## Proteome of whole lung from vehicle-treated wild-type mice (rows 1–224 of 6284)

Whole lungs were taken from young wild-type C57BL/6 mice five days after a single intraperitoneal injection of vehicle (PBS). These animals are the untreated controls for a mitomycin C model of pulmonary veno-occlusive disease, a rare form of pulmonary hypertension in which small pulmonary arteries and veins become remodelled and obstructed. The study asks whether protein kinase R (PKR), one of the eIF2α kinases that triggers the integrated stress response, drives that damage.

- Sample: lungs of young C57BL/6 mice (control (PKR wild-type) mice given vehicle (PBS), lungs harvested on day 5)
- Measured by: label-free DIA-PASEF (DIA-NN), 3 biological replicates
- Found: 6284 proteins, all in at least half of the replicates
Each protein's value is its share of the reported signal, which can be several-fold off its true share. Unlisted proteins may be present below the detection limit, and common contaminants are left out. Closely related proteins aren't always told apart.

{"gene name": "Hbb-bs", "protein": "Beta-globin", "share (%)": 1.3}
{"gene name": "Ubb/Ubc/Rps27a/…", "protein": "Polyubiquitin-B", "share (%)": 0.98}
{"gene name": "Cbr2", "protein": "Carbonyl reductase [NADPH] 2", "share (%)": 0.9}
{"gene name": "Tuba1a", "protein": "Tubulin alpha-1A chain", "share (%)": 0.9}
{"gene name": "Msn", "protein": "Moesin", "share (%)": 0.85}
{"gene name": "Scgb1a1", "protein": "Uteroglobin", "share (%)": 0.83}
{"gene name": "Selenbp1", "protein": "Methanethiol oxidase", "share (%)": 0.61}
{"gene name": "H2az1/H2az2", "protein": "Histone H2A.Z", "share (%)": 0.58}
{"gene name": "Actb/Actg1", "protein": "Actin, cytoplasmic 1", "share (%)": 0.56}
{"gene name": "Vim", "protein": "Vimentin", "share (%)": 0.55}
{"gene name": "Alb", "protein": "Albumin", "share (%)": 0.52}
{"gene name": "Actn4", "protein": "Alpha-actinin-4", "share (%)": 0.51}
{"gene name": "Aldh2", "protein": "Aldehyde dehydrogenase, mitochondrial", "share (%)": 0.5}
{"gene name": "Anxa5", "protein": "Annexin A5", "share (%)": 0.49}
{"gene name": "Actg2", "protein": "Actin, gamma-enteric smooth muscle", "share (%)": 0.47}
{"gene name": "Atp5f1b", "protein": "ATP synthase F(1) complex catalytic subunit beta, mitochondrial", "share (%)": 0.47}
{"gene name": "Myl6", "protein": "Myosin light polypeptide 6", "share (%)": 0.45}
{"gene name": "Ppia", "protein": "Peptidyl-prolyl cis-trans isomerase A", "share (%)": 0.44}
{"gene name": "Hba", "protein": "Hemoglobin subunit alpha", "share (%)": 0.44}
{"gene name": "Ywhae", "protein": "14-3-3 protein epsilon", "share (%)": 0.43}
{"gene name": "Sptan1", "protein": "Spectrin alpha chain, non-erythrocytic 1", "share (%)": 0.39}
{"gene name": "Anxa6", "protein": "Annexin A6", "share (%)": 0.38}
{"gene name": "Prdx6", "protein": "Peroxiredoxin-6", "share (%)": 0.38}
{"gene name": "Tuba4a", "protein": "Tubulin alpha-4A chain", "share (%)": 0.35}
{"gene name": "Hnrnpa2b1", "protein": "Heterogeneous nuclear ribonucleoproteins A2/B1", "share (%)": 0.34}
{"gene name": "Lcp1", "protein": "Plastin-2", "share (%)": 0.34}
{"gene name": "Hnrnph1", "protein": "Heterogeneous nuclear ribonucleoprotein H", "share (%)": 0.33}
{"gene name": "Lyz2", "protein": "Lysozyme C-2", "share (%)": 0.32}
{"gene name": "Eef1a1", "protein": "Elongation factor 1-alpha 1", "share (%)": 0.32}
{"gene name": "Mdh2", "protein": "Malate dehydrogenase, mitochondrial", "share (%)": 0.31}
{"gene name": "Sec14l2", "protein": "SEC14-like protein 2", "share (%)": 0.3}
{"gene name": "Prdx2", "protein": "Peroxiredoxin-2", "share (%)": 0.3}
{"gene name": "Hsp90ab1", "protein": "Heat shock protein HSP 90-beta", "share (%)": 0.29}
{"gene name": "Tpm1", "protein": "Tropomyosin alpha-1 chain", "share (%)": 0.29}
{"gene name": "Myh9", "protein": "Myosin-9", "share (%)": 0.29}
{"gene name": "Ehd2", "protein": "EH domain-containing protein 2", "share (%)": 0.28}
{"gene name": "Gstm1", "protein": "Glutathione S-transferase Mu 1", "share (%)": 0.28}
{"gene name": "Cavin1", "protein": "Caveolae-associated protein 1", "share (%)": 0.27}
{"gene name": "Cavin2", "protein": "Caveolae-associated protein 2", "share (%)": 0.27}
{"gene name": "Inmt", "protein": "Indolethylamine N-methyltransferase", "share (%)": 0.26}
{"gene name": "Lmna", "protein": "Prelamin-A/C", "share (%)": 0.26}
{"gene name": "Rap1b", "protein": "Ras-related protein Rap-1b", "share (%)": 0.26}
{"gene name": "Sod1", "protein": "Superoxide dismutase [Cu-Zn]", "share (%)": 0.25}
{"gene name": "Dpysl2", "protein": "Dihydropyrimidinase-related protein 2", "share (%)": 0.25}
{"gene name": "Pdia3", "protein": "Protein disulfide-isomerase A3", "share (%)": 0.25}
{"gene name": "Ehd4", "protein": "EH domain-containing protein 4", "share (%)": 0.25}
{"gene name": "Atp5f1a", "protein": "ATP synthase F(1) complex subunit alpha, mitochondrial", "share (%)": 0.25}
{"gene name": "Anxa3", "protein": "Annexin A3", "share (%)": 0.24}
{"gene name": "Pkm", "protein": "Pyruvate kinase PKM", "share (%)": 0.24}
{"gene name": "Prdx4", "protein": "Peroxiredoxin-4", "share (%)": 0.24}
{"gene name": "Tkt", "protein": "Transketolase", "share (%)": 0.24}
{"gene name": "Gsta3", "protein": "Glutathione S-transferase A3", "share (%)": 0.24}
{"gene name": "Krt8", "protein": "Keratin, type II cytoskeletal 8", "share (%)": 0.24}
{"gene name": "Hspa5", "protein": "Endoplasmic reticulum chaperone BiP", "share (%)": 0.23}
{"gene name": "Myh14", "protein": "Myosin-14", "share (%)": 0.23}
{"gene name": "Hspa8", "protein": "Heat shock cognate 71 kDa protein", "share (%)": 0.23}
{"gene name": "Krt7", "protein": "Keratin, type II cytoskeletal 7", "share (%)": 0.23}
{"gene name": "Actbl2", "protein": "Beta-actin-like protein 2", "share (%)": 0.22}
{"gene name": "Prdx5", "protein": "Peroxiredoxin-5, mitochondrial", "share (%)": 0.21}
{"gene name": "Calm1/Calm2/Calm3", "protein": "Calmodulin-1", "share (%)": 0.21}
{"gene name": "Hadh", "protein": "Hydroxyacyl-coenzyme A dehydrogenase, mitochondrial", "share (%)": 0.21}
{"gene name": "Mif", "protein": "Macrophage migration inhibitory factor", "share (%)": 0.2}
{"gene name": "Aldh1a1", "protein": "Aldehyde dehydrogenase 1A1", "share (%)": 0.2}
{"gene name": "H2ac21", "protein": "Histone H2A type 2-B", "share (%)": 0.2}
{"gene name": "Krt19", "protein": "Keratin, type I cytoskeletal 19", "share (%)": 0.2}
{"gene name": "Tns1", "protein": "Tensin-1", "share (%)": 0.2}
{"gene name": "Flna", "protein": "Filamin-A", "share (%)": 0.2}
{"gene name": "Fasn", "protein": "Fatty acid synthase", "share (%)": 0.2}
{"gene name": "Tgm2", "protein": "Protein-glutamine gamma-glutamyltransferase 2", "share (%)": 0.2}
{"gene name": "Sftpa1", "protein": "Pulmonary surfactant-associated protein A", "share (%)": 0.2}
{"gene name": "Bcam", "protein": "Basal cell adhesion molecule", "share (%)": 0.19}
{"gene name": "Tf", "protein": "Serotransferrin", "share (%)": 0.19}
{"gene name": "S100a6", "protein": "Protein S100-A6", "share (%)": 0.19}
{"gene name": "Ca2", "protein": "Carbonic anhydrase 2", "share (%)": 0.19}
{"gene name": "Anxa2", "protein": "Annexin A2", "share (%)": 0.19}
{"gene name": "Slc25a5", "protein": "ADP/ATP translocase 2", "share (%)": 0.19}
{"gene name": "Anxa1", "protein": "Annexin A1", "share (%)": 0.19}
{"gene name": "Idh2", "protein": "Isocitrate dehydrogenase [NADP], mitochondrial", "share (%)": 0.19}
{"gene name": "Tubb5", "protein": "Tubulin beta-5 chain", "share (%)": 0.18}
{"gene name": "Adh1", "protein": "Alcohol dehydrogenase 1", "share (%)": 0.18}
{"gene name": "Ces1d", "protein": "Carboxylesterase 1D", "share (%)": 0.17}
{"gene name": "S100a9", "protein": "Protein S100-A9", "share (%)": 0.17}
{"gene name": "Ywhaz", "protein": "14-3-3 protein zeta/delta", "share (%)": 0.17}
{"gene name": "Pgk1", "protein": "Phosphoglycerate kinase 1", "share (%)": 0.17}
{"gene name": "Cs", "protein": "Citrate synthase, mitochondrial", "share (%)": 0.17}
{"gene name": "Sptbn1", "protein": "Spectrin beta chain, non-erythrocytic 1", "share (%)": 0.17}
{"gene name": "Myo1c", "protein": "Unconventional myosin-Ic", "share (%)": 0.17}
{"gene name": "Serpinh1", "protein": "Serpin H1", "share (%)": 0.17}
{"gene name": "Tagln2", "protein": "Transgelin-2", "share (%)": 0.16}
{"gene name": "Gstp1", "protein": "Glutathione S-transferase P 1", "share (%)": 0.16}
{"gene name": "Serpina1d", "protein": "Alpha-1-antitrypsin 1-4", "share (%)": 0.16}
{"gene name": "Hspb1", "protein": "Heat shock protein beta-1", "share (%)": 0.16}
{"gene name": "Sec14l3", "protein": "SEC14-like 3 (S. cerevisiae)", "share (%)": 0.16}
{"gene name": "Des", "protein": "Desmin", "share (%)": 0.16}
{"gene name": "Vcl", "protein": "Vinculin", "share (%)": 0.16}
{"gene name": "Rps28", "protein": "Small ribosomal subunit protein eS28", "share (%)": 0.16}
{"gene name": "P4hb", "protein": "Protein disulfide-isomerase", "share (%)": 0.16}
{"gene name": "Acp1", "protein": "Low molecular weight phosphotyrosine protein phosphatase", "share (%)": 0.16}
{"gene name": "Gsn", "protein": "Gelsolin", "share (%)": 0.16}
{"gene name": "H2bc14/H2bc9/H2bc18/…", "protein": "Histone H2B type 1-M", "share (%)": 0.16}
{"gene name": "Prelp", "protein": "Prolargin", "share (%)": 0.15}
{"gene name": "Rps12", "protein": "Small ribosomal subunit protein eS12", "share (%)": 0.15}
{"gene name": "Tufm", "protein": "Elongation factor Tu, mitochondrial", "share (%)": 0.15}
{"gene name": "Pon1", "protein": "Serum paraoxonase/arylesterase 1", "share (%)": 0.15}
{"gene name": "Ctsz", "protein": "Cathepsin Z", "share (%)": 0.15}
{"gene name": "Mdh1", "protein": "Malate dehydrogenase, cytoplasmic", "share (%)": 0.15}
{"gene name": "Pakap", "protein": "PALM2-AKAP2 fusion protein", "share (%)": 0.15}
{"gene name": "Clic4", "protein": "Chloride intracellular channel protein 4", "share (%)": 0.15}
{"gene name": "Capza2", "protein": "F-actin-capping protein subunit alpha-2", "share (%)": 0.15}
{"gene name": "Ddt", "protein": "D-dopachrome decarboxylase", "share (%)": 0.14}
{"gene name": "Cltc", "protein": "Clathrin heavy chain 1", "share (%)": 0.14}
{"gene name": "Gapdh", "protein": "Glyceraldehyde-3-phosphate dehydrogenase", "share (%)": 0.14}
{"gene name": "Acaa1a", "protein": "3-ketoacyl-CoA thiolase A, peroxisomal", "share (%)": 0.14}
{"gene name": "Sftpb", "protein": "Pulmonary surfactant-associated protein B", "share (%)": 0.14}
{"gene name": "Aco2", "protein": "Aconitate hydratase, mitochondrial", "share (%)": 0.14}
{"gene name": "Cdc42", "protein": "Cell division control protein 42 homolog", "share (%)": 0.14}
{"gene name": "Cat", "protein": "Catalase", "share (%)": 0.14}
{"gene name": "Arhgdia", "protein": "Rho GDP-dissociation inhibitor 1", "share (%)": 0.14}
{"gene name": "Csrp1", "protein": "Cysteine and glycine-rich protein 1", "share (%)": 0.14}
{"gene name": "Ywhab", "protein": "14-3-3 protein beta/alpha", "share (%)": 0.13}
{"gene name": "Cyb5a", "protein": "Cytochrome b5", "share (%)": 0.13}
{"gene name": "Gpx1", "protein": "Glutathione peroxidase 1", "share (%)": 0.13}
{"gene name": "Ckb", "protein": "Creatine kinase B-type", "share (%)": 0.13}
{"gene name": "Txn", "protein": "Thioredoxin", "share (%)": 0.13}
{"gene name": "H4c1", "protein": "Histone H4", "share (%)": 0.13}
{"gene name": "Bgn", "protein": "Biglycan", "share (%)": 0.13}
{"gene name": "Myh10", "protein": "Myosin-10", "share (%)": 0.13}
{"gene name": "Tst", "protein": "Thiosulfate sulfurtransferase", "share (%)": 0.12}
{"gene name": "H2ac4/H2ac6/H2ac7/…", "protein": "Histone H2A type 1-B", "share (%)": 0.12}
{"gene name": "Dstn", "protein": "Destrin", "share (%)": 0.12}
{"gene name": "Acaa2", "protein": "3-ketoacyl-CoA thiolase, mitochondrial", "share (%)": 0.12}
{"gene name": "Psmc3", "protein": "26S proteasome regulatory subunit 6A", "share (%)": 0.12}
{"gene name": "Ttr", "protein": "Transthyretin", "share (%)": 0.12}
{"gene name": "Limch1", "protein": "LIM and calponin homology domains-containing protein 1", "share (%)": 0.12}
{"gene name": "Pebp1", "protein": "Phosphatidylethanolamine-binding protein 1", "share (%)": 0.12}
{"gene name": "Clta", "protein": "Clathrin light chain A", "share (%)": 0.12}
{"gene name": "Ahnak", "protein": "AHNAK nucleoprotein (desmoyokin)", "share (%)": 0.12}
{"gene name": "Myh6", "protein": "Myosin-6", "share (%)": 0.12}
{"gene name": "Xdh", "protein": "Xanthine dehydrogenase/oxidase", "share (%)": 0.12}
{"gene name": "Ehd1", "protein": "EH domain-containing protein 1", "share (%)": 0.12}
{"gene name": "Gsto1", "protein": "Glutathione S-transferase omega-1", "share (%)": 0.12}
{"gene name": "Tln1", "protein": "Talin-1", "share (%)": 0.12}
{"gene name": "Myl12b", "protein": "Myosin regulatory light chain 12B", "share (%)": 0.12}
{"gene name": "Hnrnpk", "protein": "Heterogeneous nuclear ribonucleoprotein K", "share (%)": 0.12}
{"gene name": "Ager", "protein": "Advanced glycosylation end product-specific receptor", "share (%)": 0.11}
{"gene name": "Acadl", "protein": "Long-chain specific acyl-CoA dehydrogenase, mitochondrial", "share (%)": 0.11}
{"gene name": "Plec", "protein": "Plectin", "share (%)": 0.11}
{"gene name": "Rsu1", "protein": "Ras suppressor protein 1", "share (%)": 0.11}
{"gene name": "Dlat", "protein": "Dihydrolipoyllysine-residue acetyltransferase component of pyruvate dehydrogenase complex, mitochondrial", "share (%)": 0.11}
{"gene name": "Eif5a", "protein": "Eukaryotic translation initiation factor 5A-1", "share (%)": 0.11}
{"gene name": "Sdhb", "protein": "Succinate dehydrogenase [ubiquinone] iron-sulfur subunit, mitochondrial", "share (%)": 0.11}
{"gene name": "Dpep1", "protein": "Dipeptidase 1", "share (%)": 0.11}
{"gene name": "Dlst", "protein": "Dihydrolipoyllysine-residue succinyltransferase component of 2-oxoglutarate dehydrogenase complex, mitochondrial", "share (%)": 0.11}
{"gene name": "Ldha", "protein": "L-lactate dehydrogenase A chain", "share (%)": 0.11}
{"gene name": "Rps9", "protein": "Small ribosomal subunit protein uS4", "share (%)": 0.11}
{"gene name": "Gdi2", "protein": "Rab GDP dissociation inhibitor beta", "share (%)": 0.11}
{"gene name": "Ppp1ca", "protein": "Serine/threonine-protein phosphatase PP1-alpha catalytic subunit", "share (%)": 0.11}
{"gene name": "Eno1", "protein": "Alpha-enolase", "share (%)": 0.11}
{"gene name": "Lum", "protein": "Lumican", "share (%)": 0.1}
{"gene name": "Slc25a4", "protein": "ADP/ATP translocase 1", "share (%)": 0.1}
{"gene name": "Hspd1", "protein": "60 kDa heat shock protein, mitochondrial", "share (%)": 0.1}
{"gene name": "Usp5", "protein": "Ubiquitin carboxyl-terminal hydrolase 5", "share (%)": 0.1}
{"gene name": "Ywhag", "protein": "14-3-3 protein gamma", "share (%)": 0.1}
{"gene name": "Abhd14b", "protein": "Putative protein-lysine deacylase ABHD14B", "share (%)": 0.1}
{"gene name": "Myh11", "protein": "Myosin-11", "share (%)": 0.1}
{"gene name": "Akr1b1", "protein": "Aldo-keto reductase family 1 member B1", "share (%)": 0.1}
{"gene name": "Aldoa", "protein": "Fructose-bisphosphate aldolase A", "share (%)": 0.1}
{"gene name": "Serpina1e", "protein": "Alpha-1-antitrypsin 1-5", "share (%)": 0.1}
{"gene name": "Hspa4", "protein": "Heat shock 70 kDa protein 4", "share (%)": 0.1}
{"gene name": "Etfa", "protein": "Electron transfer flavoprotein subunit alpha, mitochondrial", "share (%)": 0.1}
{"gene name": "Tpm4", "protein": "Tropomyosin alpha-4 chain", "share (%)": 0.1}
{"gene name": "Cyp2f2", "protein": "Cytochrome P450 2F2", "share (%)": 0.1}
{"gene name": "Rab10", "protein": "Ras-related protein Rab-10", "share (%)": 0.099}
{"gene name": "Cpne3", "protein": "Copine-3", "share (%)": 0.099}
{"gene name": "Prdx3", "protein": "Thioredoxin-dependent peroxide reductase, mitochondrial", "share (%)": 0.099}
{"gene name": "Fmo2", "protein": "Dimethylaniline monooxygenase [N-oxide-forming] 2", "share (%)": 0.097}
{"gene name": "Eef2", "protein": "Elongation factor 2", "share (%)": 0.097}
{"gene name": "Cav1", "protein": "Caveolin-1", "share (%)": 0.097}
{"gene name": "Vcp", "protein": "Transitional endoplasmic reticulum ATPase", "share (%)": 0.097}
{"gene name": "Lmo7", "protein": "LIM domain only 7", "share (%)": 0.096}
{"gene name": "Hsp90b1", "protein": "Endoplasmin", "share (%)": 0.095}
{"gene name": "Hsp90aa1", "protein": "Heat shock protein HSP 90-alpha", "share (%)": 0.095}
{"gene name": "Nap1l4", "protein": "Nucleosome assembly protein 1-like 4", "share (%)": 0.095}
{"gene name": "Ppp2cb", "protein": "Serine/threonine-protein phosphatase 2A catalytic subunit beta isoform", "share (%)": 0.094}
{"gene name": "Crip1", "protein": "Cysteine-rich protein 1", "share (%)": 0.094}
{"gene name": "Capn2", "protein": "Calpain-2 catalytic subunit", "share (%)": 0.094}
{"gene name": "Sod3", "protein": "Extracellular superoxide dismutase [Cu-Zn]", "share (%)": 0.094}
{"gene name": "Ftl1", "protein": "Ferritin light chain 1", "share (%)": 0.094}
{"gene name": "Myo1b", "protein": "Unconventional myosin-Ib", "share (%)": 0.093}
{"gene name": "Lmnb2", "protein": "Lamin-B2", "share (%)": 0.092}
{"gene name": "Decr1", "protein": "2,4-dienoyl-CoA reductase [(3E)-enoyl-CoA-producing], mitochondrial", "share (%)": 0.091}
{"gene name": "Prdx1", "protein": "Peroxiredoxin-1", "share (%)": 0.091}
{"gene name": "Prx", "protein": "Periaxin", "share (%)": 0.09}
{"gene name": "Sri", "protein": "Sorcin", "share (%)": 0.09}
{"gene name": "Nherf2", "protein": "Na(+)/H(+) exchange regulatory cofactor NHE-RF2", "share (%)": 0.09}
{"gene name": "Uba1", "protein": "Ubiquitin-like modifier-activating enzyme 1", "share (%)": 0.089}
{"gene name": "Idh3a", "protein": "Isocitrate dehydrogenase [NAD] subunit alpha, mitochondrial", "share (%)": 0.089}
{"gene name": "Rnh1", "protein": "Ribonuclease inhibitor", "share (%)": 0.088}
{"gene name": "Ezr", "protein": "Ezrin", "share (%)": 0.088}
{"gene name": "Cald1", "protein": "Caldesmon 1", "share (%)": 0.088}
{"gene name": "Tubb3", "protein": "Tubulin beta-3 chain", "share (%)": 0.087}
{"gene name": "Wdr1", "protein": "WD repeat-containing protein 1", "share (%)": 0.087}
{"gene name": "Samhd1", "protein": "Deoxynucleoside triphosphate triphosphohydrolase SAMHD1", "share (%)": 0.087}
{"gene name": "Myl9", "protein": "Myosin regulatory light polypeptide 9", "share (%)": 0.086}
{"gene name": "Ngp", "protein": "Neutrophilic granule protein", "share (%)": 0.086}
{"gene name": "Lgals3", "protein": "Galectin-3", "share (%)": 0.086}
{"gene name": "Tpm3", "protein": "Tropomyosin alpha-3 chain", "share (%)": 0.085}
{"gene name": "Hint2", "protein": "Adenosine 5'-monophosphoramidase HINT2", "share (%)": 0.084}
{"gene name": "Rras", "protein": "Ras-related protein R-Ras", "share (%)": 0.084}
{"gene name": "Apoa1", "protein": "Apolipoprotein A-I", "share (%)": 0.084}
{"gene name": "Serpinb9", "protein": "Leukocyte elastase inhibitor", "share (%)": 0.083}
{"gene name": "Igfbp7", "protein": "Insulin-like growth factor-binding protein 7", "share (%)": 0.083}
{"gene name": "Hnrnpa1", "protein": "Heterogeneous nuclear ribonucleoprotein A1", "share (%)": 0.082}
{"gene name": "Blvrb", "protein": "Flavin reductase (NADPH)", "share (%)": 0.082}
{"gene name": "Srsf6", "protein": "Serine/arginine-rich splicing factor 6", "share (%)": 0.082}
{"gene name": "Psmb6", "protein": "Proteasome subunit beta type-6", "share (%)": 0.082}
{"gene name": "Cmpk1", "protein": "UMP-CMP kinase", "share (%)": 0.082}
{"gene name": "Hnrnpa3", "protein": "Heterogeneous nuclear ribonucleoprotein A3", "share (%)": 0.082}
{"gene name": "Stoml2", "protein": "Stomatin-like protein 2, mitochondrial", "share (%)": 0.082}
{"gene name": "Krt18", "protein": "Keratin, type I cytoskeletal 18", "share (%)": 0.081}
{"gene name": "Ywhaq", "protein": "14-3-3 protein theta", "share (%)": 0.081}
{"gene name": "Cyp2b10", "protein": "Cytochrome P450 2B10", "share (%)": 0.081}
{"gene name": "Hpx", "protein": "Hemopexin", "share (%)": 0.081}
{"gene name": "Rps18", "protein": "Small ribosomal subunit protein uS13", "share (%)": 0.081}

Beta-globin and alpha-globin rank high because lung tissue holds a lot of blood, and albumin also comes from plasma. Lung-specific proteins are prominent: uteroglobin (Scgb1a1), a secretoglobin of airway club cells, and carbonyl reductase 2 (Cbr2), which is abundant in mouse lung. Caveolar proteins (Cavin1, Cavin2, Ehd2) reflect the thin alveolar type I and endothelial cells that make up much of the gas-exchange surface.